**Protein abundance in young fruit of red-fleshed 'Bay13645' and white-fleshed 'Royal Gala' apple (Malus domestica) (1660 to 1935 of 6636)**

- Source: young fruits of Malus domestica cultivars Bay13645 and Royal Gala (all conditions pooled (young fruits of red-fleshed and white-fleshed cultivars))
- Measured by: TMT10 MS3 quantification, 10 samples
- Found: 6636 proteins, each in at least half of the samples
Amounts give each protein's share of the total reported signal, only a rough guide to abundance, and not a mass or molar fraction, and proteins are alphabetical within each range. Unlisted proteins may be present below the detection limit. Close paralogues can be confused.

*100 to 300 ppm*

| gene name | name |
| --- | --- |
| 4CL1 | 4-coumarate--CoA ligase |
| DVH24_000175 | Ig-like domain-containing protein |
| DVH24_001291 | RmlD-like substrate binding domain-containing protein |
| DVH24_002660 | UspA domain-containing protein |
| DVH24_003039 | phosphoenolpyruvate carboxylase |
| DVH24_003712 | Uncharacterized protein |
| DVH24_005235 | MD-2-related lipid-recognition domain-containing protein |
| DVH24_005278 | Uncharacterized protein |
| DVH24_005393 | Conserved oligomeric Golgi complex subunit 4 |
| DVH24_005968 | Elongation factor 1-alpha |
| DVH24_006597 | Carboxypeptidase |
| DVH24_007425 | Serine aminopeptidase S33 domain-containing protein |
| DVH24_007492 | BRO1 domain-containing protein |
| DVH24_008157 | Calcium-dependent protein kinase |
| DVH24_008285 | ABC transporter domain-containing protein |
| DVH24_008935 | Flavonoid 3 hydroxylase IIa |
| DVH24_009297 | Peroxidase |
| DVH24_009507 | VHS domain-containing protein |
| DVH24_009763 | NAD-dependent epimerase/dehydratase domain-containing protein |
| DVH24_010103 | SEC1 family transport protein SLY1 |
| DVH24_010414 | Uncharacterized protein |
| DVH24_011604 | MSP domain-containing protein |
| DVH24_012216 | glucan endo-1,3-beta-D-glucosidase |
| DVH24_012765 | Transmembrane 9 superfamily member |
| DVH24_012935 | peroxidase |
| DVH24_015613 | Arf-GAP domain-containing protein |
| DVH24_016736 | NAD(P)H-hydrate epimerase |
| DVH24_017268 | Alpha-1,4 glucan phosphorylase |
| DVH24_017597 | MI domain-containing protein |
| DVH24_018427 | phospholipase D |
| DVH24_019486 | CDK5RAP3-like protein |
| DVH24_019584 | Insulin-degrading enzyme-like 1, peroxisomal |
| DVH24_019890 | Glutamate--cysteine ligase, chloroplastic |
| DVH24_022622 | fructokinase |
| DVH24_022698 | Band 7 domain-containing protein |
| DVH24_022727 | Monocopper oxidase-like protein SKS1 |
| DVH24_022838 | tRNA-binding domain-containing protein |
| DVH24_022864 | Alpha-galactosidase |
| DVH24_023041 | Mitochondrial glycoprotein family protein |
| DVH24_023498 | Uncharacterized protein |
| DVH24_024327 | Clathrin light chain |
| DVH24_025846 | ATP synthase F1 complex delta/epsilon subunit N-terminal domain-containing protein |
| DVH24_026448 | Cupin type-1 domain-containing protein |
| DVH24_027180 | MPN domain-containing protein |
| DVH24_027403 | Phosphotransferase |
| DVH24_029503 | Stress-response A/B barrel domain-containing protein |
| DVH24_029723 | 26S proteasome regulatory subunit RPN10 |
| DVH24_029801 | peroxidase |
| DVH24_029956 | Tetratricopeptide SHNi-TPR domain-containing protein |
| DVH24_030219 | SCP domain-containing protein |
| DVH24_031180 | Factor of DNA methylation 1-5/IDN2 domain-containing protein |
| DVH24_032508 | AMP-dependent synthetase/ligase domain-containing protein |
| DVH24_033121 | Uncharacterized protein |
| DVH24_033444 | phosphoenolpyruvate carboxykinase (ATP) |
| DVH24_033532 | NADPH--cytochrome P450 reductase |
| DVH24_033694 | NADP-dependent oxidoreductase domain-containing protein |
| DVH24_033923 | Asparagine synthetase [glutamine-hydrolyzing] |
| DVH24_034141 | Uncharacterized protein |
| DVH24_034218 | Cytochrome b5 heme-binding domain-containing protein |
| DVH24_035006 | C2H2-type domain-containing protein |
| DVH24_035688 | Peptidase M20 dimerisation domain-containing protein |
| DVH24_035693 | Mitochondrial carnitine/acylcarnitine carrier-like protein |
| DVH24_037072 | DYW domain-containing protein |
| DVH24_037555 | Protein EXORDIUM-like 2 |
| DVH24_037747 | Band 7 domain-containing protein |
| DVH24_038653 | Uncharacterized protein |
| DVH24_038735 | PGG domain-containing protein |
| DVH24_039015 | ABC transporter domain-containing protein |
| DVH24_041538 | Multifunctional fusion protein |
| DVH24_042222 | Kinesin motor domain-containing protein |
| UGTF8 | Glycosyltransferase |
| UVR8 | UV resistance locus 8 protein |

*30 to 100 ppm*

| symbol | name |
| --- | --- |
| atp8 | H(+)-transporting two-sector ATPase |
| atpF | ATP synthase CF0 B subunit |
| DVH24_000488 | Longin domain-containing protein |
| DVH24_000750 | Elongation factor 1-alpha |
| DVH24_000755 | UBA domain-containing protein |
| DVH24_000793 | RRM domain-containing protein |
| DVH24_000849 | 40S ribosomal protein S8 |
| DVH24_001227 | Aconitase A/isopropylmalate dehydratase small subunit swivel domain-containing protein |
| DVH24_001561 | non-specific serine/threonine protein kinase |
| DVH24_001875 | CRIB domain-containing protein |
| DVH24_001927 | Eukaryotic translation initiation factor isoform 4E |
| DVH24_002146 | Metaxin |
| DVH24_002478 | CN hydrolase domain-containing protein |
| DVH24_003114 | non-specific serine/threonine protein kinase |
| DVH24_003625 | 3-deoxy-manno-octulosonate cytidylyltransferase |
| DVH24_003726 | Enoyl reductase (ER) domain-containing protein |
| DVH24_003742 | EF-hand domain-containing protein |
| DVH24_004271 | NAD-dependent epimerase/dehydratase domain-containing protein |
| DVH24_004306 | UspA domain-containing protein |
| DVH24_004375 | uracil phosphoribosyltransferase |
| DVH24_004565 | SANT domain-containing protein |
| DVH24_005147 | Activator of Hsp90 ATPase AHSA1-like N-terminal domain-containing protein |
| DVH24_005434 | Cytochrome b5 heme-binding domain-containing protein |
| DVH24_005532 | Structural maintenance of chromosomes protein |
| DVH24_005553 | Succinate dehydrogenase subunit 6, mitochondrial |
| DVH24_005902 | SIT4 phosphatase-associated family protein |
| DVH24_006128 | phosphoenolpyruvate carboxylase |
| DVH24_006251 | Ubiquinone biosynthesis protein |
| DVH24_007260 | Purple acid phosphatase |
| DVH24_007356 | Cytochrome b561 domain-containing protein |
| DVH24_007544 | Bet v I/Major latex protein domain-containing protein |
| DVH24_007792 | Serine carboxypeptidase-like 18 |
| DVH24_008083 | Peptidase M1 leukotriene A4 hydrolase/aminopeptidase C-terminal domain-containing protein |
| DVH24_008406 | NAD(P)H oxidase (H(2)O(2)-forming) |
| DVH24_008408 | Inositol polyphosphate multikinase |
| DVH24_008486 | glutamate-1-semialdehyde 2,1-aminomutase |
| DVH24_008554 | Glyceraldehyde-3-phosphate dehydrogenase |
| DVH24_008777 | Nucleotidyl transferase domain-containing protein |
| DVH24_008780 | Uncharacterized protein |
| DVH24_008842 | DUF4005 domain-containing protein |
| DVH24_008892 | J domain-containing protein |
| DVH24_009259 | Neprosin domain-containing protein |
| DVH24_009494 | Uncharacterized protein |
| DVH24_009532 | Signal recognition particle receptor subunit beta |
| DVH24_009851 | Mitogen-activated protein kinase |
| DVH24_009934 | Triosephosphate isomerase |
| DVH24_009966 | Subtilisin-like protease fibronectin type-III domain-containing protein |
| DVH24_010012 | Importin N-terminal domain-containing protein |
| DVH24_010264 | 2Fe-2S ferredoxin-type domain-containing protein |
| DVH24_010515 | Suppressor of forked domain-containing protein |
| DVH24_011070 | Protein argonaute 2-like |
| DVH24_011298 | Prefoldin subunit 6 |
| DVH24_011299 | RRM domain-containing protein |
| DVH24_011302 | Cytochrome b561 domain-containing protein |
| DVH24_011387 | Trehalose-6-phosphate synthase |
| DVH24_011570 | Tyrosinase copper-binding domain-containing protein |
| DVH24_011659 | 16 kDa subunit of oxygen evolving system of photosystem II |
| DVH24_011737 | Aspartic proteinase |
| DVH24_012321 | Ribosomal protein L37 |
| DVH24_012363 | Nuclear pore complex protein Nup85 |
| DVH24_012995 | Phosphotransferase |
| DVH24_013047 | Plastocyanin |
| DVH24_013640 | ACT domain-containing protein ACR |
| DVH24_013663 | cyclin-dependent kinase |
| DVH24_013745 | 5-oxoprolinase |
| DVH24_013755 | Pectinesterase inhibitor domain-containing protein |
| DVH24_013993 | glycine--tRNA ligase |
| DVH24_014160 | Methyltransferase |
| DVH24_014162 | Methyltransferase |
| DVH24_014275 | ADF-H domain-containing protein |
| DVH24_014752 | J domain-containing protein |
| DVH24_014853 | Protein kinase domain-containing protein |
| DVH24_014938 | Protein kinase domain-containing protein |
| DVH24_015019 | Germin-like protein |
| DVH24_015324 | Uncharacterized protein |
| DVH24_015337 | NAD-dependent epimerase/dehydratase domain-containing protein |
| DVH24_015391 | Peptidyl-prolyl cis-trans isomerase |
| DVH24_015727 | Glycoside hydrolase family 31 N-terminal domain-containing protein |
| DVH24_016051 | Ancestral coatomer element 1 Sec16/Sec31 domain-containing protein |
| DVH24_016153 | ADP/ATP translocase |
| DVH24_016184 | RRM domain-containing protein |
| DVH24_016254 | Survival of motor neuron-related-splicing factor 30 |
| DVH24_016405 | Uncharacterized protein |
| DVH24_016414 | GOLD domain-containing protein |
| DVH24_016444 | GOST seven transmembrane domain-containing protein |
| DVH24_016462 | Cation-transporting ATPase |
| DVH24_016599 | aspartate carbamoyltransferase |
| DVH24_016681 | Uncharacterized protein |
| DVH24_016767 | Phytocyanin domain-containing protein |
| DVH24_016912 | Tropinone reductase-like 3 |
| DVH24_017021 | Xyloglucan endotransglucosylase/hydrolase |
| DVH24_017291 | GDSL esterase/lipase |
| DVH24_017315 | Uncharacterized protein |
| DVH24_017399 | Cyclic phosphodiesterase |
| DVH24_017422 | Uncharacterized protein |
| DVH24_017463 | 3-oxoacyl-[acyl-carrier-protein] synthase I, chloroplastic |
| DVH24_017548 | Methylenetetrahydrofolate reductase |
| DVH24_017611 | Nas2 N-terminal domain-containing protein |
| DVH24_017941 | Coatomer subunit beta |
| DVH24_018238 | Pectate lyase superfamily protein domain-containing protein |
| DVH24_018724 | Ubiquinol oxidase |
| DVH24_018832 | Calcium-transporting ATPase |
| DVH24_019088 | BAHD acyltransferase |
| DVH24_019106 | Nucleoplasmin-like domain-containing protein |
| DVH24_019298 | RRM domain-containing protein |
| DVH24_019716 | Strictosidine synthase conserved region domain-containing protein |
| DVH24_020137 | C3H1-type domain-containing protein |
| DVH24_021106 | ENTH domain-containing protein |
| DVH24_021399 | Cysteine proteinase |
| DVH24_021689 | Phosphatidylinositol-3,4,5-trisphosphate 3-phosphatase |
| DVH24_022286 | AAA+ ATPase domain-containing protein |
| DVH24_022409 | Pectinesterase inhibitor domain-containing protein |
| DVH24_022490 | WRKY domain-containing protein |
| DVH24_022728 | beta-fructofuranosidase |
| DVH24_022819 | hydroxyacylglutathione hydrolase |
| DVH24_022985 | Eukaryotic translation initiation factor 3 subunit F |
| DVH24_023052 | Tropinone reductase-like protein |
| DVH24_023204 | Rab-GAP TBC domain-containing protein |
| DVH24_023270 | Chorismate synthase |
| DVH24_023330 | 3(2),5-bisphosphate nucleotidase |
| DVH24_023483 | Glutamine synthetase |
| DVH24_023490 | Thioredoxin domain-containing protein |
| DVH24_023581 | NADH dehydrogenase [ubiquinone] 1 beta subcomplex subunit 10-B |
| DVH24_023655 | AMP-dependent synthetase/ligase domain-containing protein |
| DVH24_023661 | CYTH domain-containing protein |
| DVH24_023709 | glycerophosphodiester phosphodiesterase |
| DVH24_024192 | Exostosin GT47 domain-containing protein |
| DVH24_024332 | HMG box domain-containing protein |
| DVH24_024809 | Pectate lyase superfamily protein domain-containing protein |
| DVH24_025365 | protein-serine/threonine phosphatase |
| DVH24_025367 | Enoyl-CoA hydratase |
| DVH24_025461 | Uncharacterized protein |
| DVH24_025484 | Lipoamide acyltransferase component of branched-chain alpha-keto acid dehydrogenase complex, mitochondrial |
| DVH24_025564 | Acyl carrier protein |
| DVH24_025745 | STI1 domain-containing protein |
| DVH24_025962 | MSP domain-containing protein |
| DVH24_026758 | Expansin |
| DVH24_027030 | MPBQ/MBSQ family SAM-binding methyltransferase profile domain-containing protein |
| DVH24_027210 | NPH3 domain-containing protein |
| DVH24_027268 | AB hydrolase-1 domain-containing protein |
| DVH24_027467 | Ribosomal eL28/Mak16 domain-containing protein |
| DVH24_027944 | OTU domain-containing protein |
| DVH24_027973 | Transmembrane 9 superfamily member |
| DVH24_028561 | NTF2 domain-containing protein |
| DVH24_028912 | Inosine/uridine-preferring nucleoside hydrolase domain-containing protein |
| DVH24_028926 | Enoyl reductase (ER) domain-containing protein |
| DVH24_029001 | Trafficking protein particle complex subunit |
| DVH24_029285 | Aldehyde dehydrogenase domain-containing protein |
| DVH24_029483 | Uncharacterized protein |
| DVH24_029606 | Plant intracellular Ras-group-related LRR protein 4 |
| DVH24_029808 | CRAL-TRIO domain-containing protein |
| DVH24_030278 | Phosphoglycolate phosphatase |
| DVH24_030513 | ATP phosphoribosyltransferase |
| DVH24_030657 | Peptidase C1A papain C-terminal domain-containing protein |
| DVH24_030676 | Protein kinase domain-containing protein |
| DVH24_031133 | Nudix hydrolase domain-containing protein |
| DVH24_031177 | NAD-dependent epimerase/dehydratase domain-containing protein |
| DVH24_031281 | glucan endo-1,3-beta-D-glucosidase |
| DVH24_031551 | Phosphate transporter |
| DVH24_031662 | F-box domain-containing protein |
| DVH24_032296 | Beta-amylase |
| DVH24_032343 | dihydrolipoyllysine-residue succinyltransferase |
| DVH24_032357 | Uncharacterized protein |
| DVH24_032700 | NAD(P)-binding domain-containing protein |
| DVH24_032984 | SHSP domain-containing protein |
| DVH24_033058 | Late embryogenesis abundant protein ECP63-like domain-containing protein |
| DVH24_033065 | Endoglucanase |
| DVH24_033095 | 50S ribosomal protein L21, chloroplastic |
| DVH24_033393 | Cytochrome c domain-containing protein |
| DVH24_033481 | HECT-type E3 ubiquitin transferase |
| DVH24_033769 | Signal recognition particle subunit SRP72 |
| DVH24_033848 | Bifunctional inhibitor/plant lipid transfer protein/seed storage helical domain-containing protein |
| DVH24_034449 | Methyltransferase type 11 domain-containing protein |
| DVH24_035193 | RNA polymerase II subunit 5-mediating protein homolog |
| DVH24_035429 | UspA domain-containing protein |
| DVH24_035956 | L-lactate dehydrogenase |
| DVH24_036411 | GOLD domain-containing protein |
| DVH24_036453 | S-adenosylmethionine synthase |
| DVH24_036487 | DUF538 domain-containing protein |
| DVH24_036538 | Eukaryotic translation initiation factor 3 subunit A |
| DVH24_036766 | NADP-dependent oxidoreductase domain-containing protein |
| DVH24_036769 | EF-hand domain-containing protein |
| DVH24_037137 | Aldose 1-epimerase |
| DVH24_037336 | PROP1-like PPR domain-containing protein |
| DVH24_037572 | Calcium-dependent protein kinase |
| DVH24_037934 | fructose-bisphosphatase |
| DVH24_038137 | JmjC domain-containing protein |
| DVH24_039130 | cyanoalanine nitrilase |
| DVH24_039401 | 2-isopropylmalate synthase |
| DVH24_040139 | FHA domain-containing protein |
| DVH24_040184 | Leucine-rich repeat-containing N-terminal plant-type domain-containing protein |
| DVH24_040632 | Purple acid phosphatase |
| DVH24_041163 | FRIGIDA-like protein |
| DVH24_041294 | PPIase cyclophilin-type domain-containing protein |
| DVH24_041404 | Vesicle-associated membrane protein 724 |
| DVH24_041482 | Glutamine synthetase |
| DVH24_041491 | Dienelactone hydrolase domain-containing protein |
| DVH24_041771 | RNA helicase |
| DVH24_042171 | Alpha/beta hydrolase fold-3 domain-containing protein |
| DVH24_042775 | Photosystem II 22 kDa protein |
| GABA-T2 | Gamma-aminobutyrate transaminase 2 |
| LOX1a | Lipoxygenase |
| PIP1 | Plasma membrane intrinsic protein 1 |
| TDC3 | Tryptophan decarboxylase 3 |